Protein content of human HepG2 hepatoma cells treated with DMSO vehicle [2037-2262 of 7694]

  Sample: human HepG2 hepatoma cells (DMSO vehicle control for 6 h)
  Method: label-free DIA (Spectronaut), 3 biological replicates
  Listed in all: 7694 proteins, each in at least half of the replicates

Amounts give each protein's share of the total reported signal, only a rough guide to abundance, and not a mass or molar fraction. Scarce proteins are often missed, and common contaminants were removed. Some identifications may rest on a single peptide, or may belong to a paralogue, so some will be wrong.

| gene | name | amount (ppm) |
| --- | --- | --- |
| PRRC2A | Protein PRRC2A | 59 |
| POLR2C | DNA-directed RNA polymerase II subunit RPB3 | 59 |
| EXOSC10 | Exosome complex component 10 | 59 |
| DCTN1 | Dynactin subunit 1 | 59 |
| HSD17B7 | 3-keto-steroid reductase/17-beta-hydroxysteroid dehydrogenase 7 | 59 |
| IDH3B | Isocitrate dehydrogenase [NAD] subunit beta, mitochondrial | 59 |
| PCCA | Propionyl-CoA carboxylase alpha chain, mitochondrial | 59 |
| PSIP1 | PC4 and SFRS1-interacting protein | 59 |
| HSD17B2 | 17-beta-hydroxysteroid dehydrogenase type 2 | 59 |
| RECQL | ATP-dependent DNA helicase Q1 | 59 |
| SERPINB9 | Serpin B9 | 59 |
| WDR33 | pre-mRNA 3' end processing protein WDR33 | 59 |
| POLA1 | DNA polymerase alpha catalytic subunit | 59 |
| UBE2Z | Ubiquitin-conjugating enzyme E2 Z | 59 |
| KIAA2013 | Uncharacterized protein KIAA2013 | 59 |
| UHRF1 | E3 ubiquitin-protein ligase UHRF1 | 58 |
| GPHN | Gephyrin | 58 |
| GRWD1 | Glutamate-rich WD repeat-containing protein 1 | 58 |
| CTPS2 | CTP synthase 2 | 58 |
| NUP98 | Nuclear pore complex protein Nup98-Nup96 | 58 |
| NSUN4 | 5-cytosine rRNA methyltransferase NSUN4 | 58 |
| RRP15 | RRP15-like protein | 58 |
| CLINT1 | Clathrin interactor 1 | 58 |
| AGFG2 | Arf-GAP domain and FG repeat-containing protein 2 | 58 |
| POLR1G | DNA-directed RNA polymerase I subunit RPA34 | 58 |
| GOLGA2 | Golgin subfamily A member 2 | 58 |
| PRODH2 | Hydroxyproline dehydrogenase | 58 |
| NUP205 | Nuclear pore complex protein Nup205 | 58 |
| SF3A2 | Splicing factor 3A subunit 2 | 58 |
| FMO5 | Flavin-containing monooxygenase 5 | 58 |
| COPS8 | COP9 signalosome complex subunit 8 | 58 |
| ILVBL | 2-hydroxyacyl-CoA lyase 2 | 58 |
| ABHD14B | Putative protein-lysine deacylase ABHD14B | 58 |
| SRSF5 | Serine/arginine-rich splicing factor 5 | 58 |
| GOLPH3 | Golgi phosphoprotein 3 | 57 |
| RNMT | mRNA cap guanine-N(7) methyltransferase | 57 |
| B2M | Beta-2-microglobulin | 57 |
| PSMG2 | Proteasome assembly chaperone 2 | 57 |
| LSM7 | U6 snRNA-associated Sm-like protein LSm7 | 57 |
| MGAT1 | Alpha-1,3-mannosyl-glycoprotein 2-beta-N-acetylglucosaminyltransferase | 57 |
| ALG5 | Dolichyl-phosphate beta-glucosyltransferase | 57 |
| RETREG3 | Reticulophagy regulator 3 | 57 |
| SMC4 | Structural maintenance of chromosomes protein 4 | 57 |
| PGRMC1 | Membrane-associated progesterone receptor component 1 | 57 |
| CIAPIN1 | Anamorsin | 57 |
| TMEM256 | Transmembrane protein 256 | 57 |
| ASCC3 | Activating signal cointegrator 1 complex subunit 3 | 57 |
| TMEM53 | Transmembrane protein 53 | 57 |
| DERL1 | Derlin-1 | 57 |
| EIF2B3 | Translation initiation factor eIF2B subunit gamma | 57 |
| ERAL1 | GTPase Era, mitochondrial | 57 |
| GAS2 | Growth arrest-specific protein 2 | 57 |
| LIG1 | DNA ligase 1 | 57 |
| SRFBP1 | Serum response factor-binding protein 1 | 57 |
| SYMPK | Symplekin | 57 |
| TRIM47 | E3 ubiquitin-protein ligase TRIM47 | 57 |
| CIAO1 | Probable cytosolic iron-sulfur protein assembly protein CIAO1 | 57 |
| PURA | Transcriptional activator protein Pur-alpha | 57 |
| GEMIN5 | Gem-associated protein 5 | 56 |
| IMP3 | U3 small nucleolar ribonucleoprotein protein IMP3 | 56 |
| SNX6 | Sorting nexin-6 | 56 |
| AP3S1 | AP-3 complex subunit sigma-1 | 56 |
| RRP9 | U3 small nucleolar RNA-interacting protein 2 | 56 |
| NELFA | Negative elongation factor A | 56 |
| MRPS11 | Small ribosomal subunit protein uS11m | 56 |
| NCOR1 | Nuclear receptor corepressor 1 | 56 |
| COBLL1 | Cordon-bleu protein-like 1 | 56 |
| IMP4 | U3 small nucleolar ribonucleoprotein protein IMP4 | 56 |
| PAAF1 | Proteasomal ATPase-associated factor 1 | 56 |
| CARS1 | Cysteine--tRNA ligase, cytoplasmic | 56 |
| RBM15B | Putative RNA-binding protein 15B | 56 |
| MTA2 | Metastasis-associated protein MTA2 | 56 |
| COPS2 | COP9 signalosome complex subunit 2 | 56 |
| ACAD9 | Complex I assembly factor ACAD9, mitochondrial | 56 |
| TBL2 | Transducin beta-like protein 2 | 56 |
| TNRC18 | Trinucleotide repeat-containing gene 18 protein | 56 |
| RAB8A | Ras-related protein Rab-8A | 56 |
| UBR4 | E3 ubiquitin-protein ligase UBR4 | 56 |
| BLOC1S4 | Biogenesis of lysosome-related organelles complex 1 subunit 4 | 56 |
| AGFG1 | Arf-GAP domain and FG repeat-containing protein 1 | 56 |
| GMPPA | Mannose-1-phosphate guanylyltransferase regulatory subunit alpha | 56 |
| LARP4 | La-related protein 4 | 56 |
| PPME1 | Protein phosphatase methylesterase 1 | 56 |
| EMC2 | ER membrane protein complex subunit 2 | 55 |
| CXADR | Coxsackievirus and adenovirus receptor | 55 |
| MTHFS | 5-formyltetrahydrofolate cyclo-ligase | 55 |
| SLC30A7 | Zinc transporter 7 | 55 |
| GCHFR | GTP cyclohydrolase 1 feedback regulatory protein | 55 |
| MRPS25 | Small ribosomal subunit protein mS25 | 55 |
| MRPL16 | Large ribosomal subunit protein uL16m | 55 |
| SPAG7 | Sperm-associated antigen 7 | 55 |
| CEP290 | Centrosomal protein of 290 kDa | 55 |
| CCL20 | C-C motif chemokine 20 | 55 |
| SMS | Spermine synthase | 55 |
| MAP1LC3B2/MAP1LC3B | Microtubule-associated protein 1 light chain 3 beta 2 | 55 |
| NUFIP2 | FMR1-interacting protein NUFIP2 | 55 |
| PKP2 | Plakophilin-2 | 55 |
| UTP20 | Small subunit processome component 20 homolog | 55 |
| SEC16A | Protein transport protein Sec16A | 55 |
| SLK | STE20-like serine/threonine-protein kinase | 55 |
| GRSF1 | G-rich sequence factor 1 | 55 |
| ALKBH6 | Probable RNA/DNA demethylase ALKBH6 | 55 |
| MRE11 | Double-strand break repair protein MRE11 | 55 |
| FOXRED1 | FAD-dependent oxidoreductase domain-containing protein 1 | 55 |
| VAPB | Vesicle-associated membrane protein-associated protein B/C | 54 |
| AGL | Glycogen debranching enzyme | 54 |
| ADH4 | All-trans-retinol dehydrogenase [NAD(+)] ADH4 | 54 |
| SGSM2 | Small G protein signaling modulator 2 | 54 |
| NAA50 | N-alpha-acetyltransferase 50 | 54 |
| DECR2 | Peroxisomal 2,4-dienoyl-CoA reductase [(3E)-enoyl-CoA-producing] | 54 |
| LDAH | Lipid droplet-associated hydrolase | 54 |
| HMOX1 | Heme oxygenase 1 | 54 |
| NIT2 | Omega-amidase NIT2 | 54 |
| DCPS | m7GpppX diphosphatase | 54 |
| SH3BGRL2 | SH3 domain-binding glutamic acid-rich-like protein 2 | 54 |
| TRMT44 | Probable tRNA (uracil-O(2)-)-methyltransferase | 54 |
| XPOT | Exportin-T | 54 |
| MBLAC2 | Acyl-coenzyme A thioesterase MBLAC2 | 54 |
| ATP2A3 | Sarcoplasmic/endoplasmic reticulum calcium ATPase 3 | 54 |
| NADK2 | NAD kinase 2, mitochondrial | 54 |
| CYP2W1 | Cytochrome P450 2W1 | 54 |
| MAL2 | Protein MAL2 | 54 |
| THTPA | Thiamine-triphosphatase | 54 |
| GCLM | Glutamate--cysteine ligase regulatory subunit | 54 |
| ZNF638 | Zinc finger protein 638 | 54 |
| CASP7 | Caspase-7 | 54 |
| BAZ1B | Tyrosine-protein kinase BAZ1B | 53 |
| ALG2 | Alpha-1,3/1,6-mannosyltransferase ALG2 | 53 |
| OS9 | Protein OS-9 | 53 |
| TOLLIP | Toll-interacting protein | 53 |
| NUP35 | Nucleoporin NUP35 | 53 |
| MAP2K3 | Dual specificity mitogen-activated protein kinase kinase 3 | 53 |
| PLLP | Plasmolipin | 53 |
| BRD4 | Bromodomain-containing protein 4 | 53 |
| UBE2O | (E3-independent) E2 ubiquitin-conjugating enzyme | 53 |
| CWC15 | Spliceosome-associated protein CWC15 homolog | 53 |
| MEAF6 | Chromatin modification-related protein MEAF6 | 53 |
| GTF2F1 | General transcription factor IIF subunit 1 | 53 |
| MGME1 | Mitochondrial genome maintenance exonuclease 1 | 53 |
| AKAP1 | A-kinase anchor protein 1, mitochondrial | 53 |
| CCDC12 | Coiled-coil domain-containing protein 12 | 53 |
| AP2A2 | AP-2 complex subunit alpha-2 | 53 |
| DIDO1 | Death-inducer obliterator 1 | 53 |
| WRNIP1 | ATPase WRNIP1 | 53 |
| CHAMP1 | Chromosome alignment-maintaining phosphoprotein 1 | 53 |
| SERPINF1 | Pigment epithelium-derived factor | 53 |
| LYAR | Cell growth-regulating nucleolar protein | 53 |
| NELFB | Negative elongation factor B | 53 |
| IRGC | Interferon-inducible GTPase 5 | 53 |
| MTG1 | Mitochondrial ribosome-associated GTPase 1 | 53 |
| ATG9A | Autophagy-related protein 9A | 53 |
| ERGIC1 | Endoplasmic reticulum-Golgi intermediate compartment protein 1 | 53 |
| ROCK1 | Rho-associated protein kinase 1 | 53 |
| KLC4 | Kinesin light chain 4 | 53 |
| SDC2 | Syndecan-2 | 52 |
| PRKAA1 | 5'-AMP-activated protein kinase catalytic subunit alpha-1 | 52 |
| ACSL1 | Long-chain-fatty-acid--CoA ligase 1 | 52 |
| XPO7 | Exportin-7 | 52 |
| USP11 | Ubiquitin carboxyl-terminal hydrolase 11 | 52 |
| RFC1 | Replication factor C subunit 1 | 52 |
| ARPC5L | Actin-related protein 2/3 complex subunit 5-like protein | 52 |
| PAK1 | Serine/threonine-protein kinase PAK 1 | 52 |
| TAGLN | Transgelin | 52 |
| MAGED2 | Melanoma-associated antigen D2 | 52 |
| MRPS35 | Small ribosomal subunit protein mS35 | 52 |
| ARL6IP4 | ADP-ribosylation factor-like protein 6-interacting protein 4 | 52 |
| MRPL50 | Large ribosomal subunit protein mL50 | 52 |
| ELOF1 | Transcription elongation factor 1 homolog | 52 |
| MRPS5 | Small ribosomal subunit protein uS5m | 52 |
| TUBGCP2 | Gamma-tubulin complex component 2 | 52 |
| AACS | Acetoacetyl-CoA synthetase | 52 |
| METTL1 | tRNA (guanine-N(7)-)-methyltransferase | 52 |
| CEBPZ | CCAAT/enhancer-binding protein zeta | 52 |
| ANAPC5 | Anaphase-promoting complex subunit 5 | 52 |
| UBL5 | Ubiquitin-like protein 5 | 52 |
| MYL6B | Myosin light chain 6B | 52 |
| TXNDC12 | Thioredoxin domain-containing protein 12 | 52 |
| RER1 | Protein RER1 | 52 |
| SERPINB8 | Serpin B8 | 52 |
| MOB1A | MOB kinase activator 1A | 52 |
| OPLAH | 5-oxoprolinase | 52 |
| VASP | Vasodilator-stimulated phosphoprotein | 52 |
| CRK | Adapter molecule crk | 52 |
| CNPY2 | Protein canopy homolog 2 | 52 |
| MRPL27 | Large ribosomal subunit protein bL27m | 52 |
| ASGR2 | Asialoglycoprotein receptor 2 | 51 |
| MPP1 | 55 kDa erythrocyte membrane protein | 51 |
| DRG2 | Developmentally-regulated GTP-binding protein 2 | 51 |
| RPF2 | Ribosome production factor 2 homolog | 51 |
| CRNKL1 | Crooked neck-like protein 1 | 51 |
| ERMP1 | Endoplasmic reticulum metallopeptidase 1 | 51 |
| GTF3C2 | General transcription factor 3C polypeptide 2 | 51 |
| PRPF31 | U4/U6 small nuclear ribonucleoprotein Prp31 | 51 |
| EIPR1 | EARP and GARP complex-interacting protein 1 | 51 |
| CENPV | Centromere protein V | 51 |
| CASP8 | Caspase-8 | 51 |
| YIPF5 | Protein YIPF5 | 51 |
| ACOT9 | Acyl-coenzyme A thioesterase 9, mitochondrial | 51 |
| JUP | Junction plakoglobin | 51 |
| RAB3GAP2 | Rab3 GTPase-activating protein non-catalytic subunit | 51 |
| GAPVD1 | GTPase-activating protein and VPS9 domain-containing protein 1 | 51 |
| AARS2 | Alanine--tRNA ligase, mitochondrial | 51 |
| RCC1L | RCC1-like G exchanging factor-like protein | 51 |
| COTL1 | Coactosin-like protein | 51 |
| DIMT1 | Dimethyladenosine transferase | 51 |
| LMAN2L | VIP36-like protein | 51 |
| GATAD2B | Transcriptional repressor p66-beta | 51 |
| SRPK1 | SRSF protein kinase 1 | 51 |
| NCAPG | Condensin complex subunit 3 | 51 |
| TPM3 | Tropomyosin alpha-3 chain | 51 |
| UBA3 | NEDD8-activating enzyme E1 catalytic subunit | 51 |
| MRPS33 | Small ribosomal subunit protein mS33 | 51 |
| GATAD2A | Transcriptional repressor p66-alpha | 50 |
| ABHD10 | Palmitoyl-protein thioesterase ABHD10, mitochondrial | 50 |
| NELFE | Negative elongation factor E | 50 |
| ELOC | Elongin-C | 50 |
| CZIB | CXXC motif containing zinc binding protein | 50 |
| ASRGL1 | Isoaspartyl peptidase/L-asparaginase | 50 |
| ABI1 | Abl interactor 1 | 50 |
| ETFRF1 | Electron transfer flavoprotein regulatory factor 1 | 50 |
| BCL7C | B-cell CLL/lymphoma 7 protein family member C | 50 |
| SMPD4 | Sphingomyelin phosphodiesterase 4 | 50 |
| WDR36 | WD repeat-containing protein 36 | 50 |
| THOC1 | THO complex subunit 1 | 50 |
| PIN1 | Peptidyl-prolyl cis-trans isomerase NIMA-interacting 1 | 50 |
| PALS2 | Protein PALS2 | 50 |